# Mus musculus Fam135b – Protein FAM135B [Q9DAI6]

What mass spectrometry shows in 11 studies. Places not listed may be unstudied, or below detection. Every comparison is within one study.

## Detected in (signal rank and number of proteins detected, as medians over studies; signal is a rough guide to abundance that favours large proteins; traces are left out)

* cortical GFP-negative cells  rank 600 of 4700 (1 study)
* J774A.1 cells  rank 280 of 430 (1 study)
* J774A.1 cells (Mus musculus with Mycobacterium smegmatis)  rank 300 of 430 (1 study)
* spinal cord  rank 3300 of 6900 (1 study)
* round spermatids  rank 3100 of 5200 (1 study)
* brain  rank 5000 of 8100 (4 studies, 2600 to 6000)
* striatum  rank 5200 of 8300 (2 studies, 4700 to 5700)
* cortical neurons  rank 5800 of 8600 (1 study)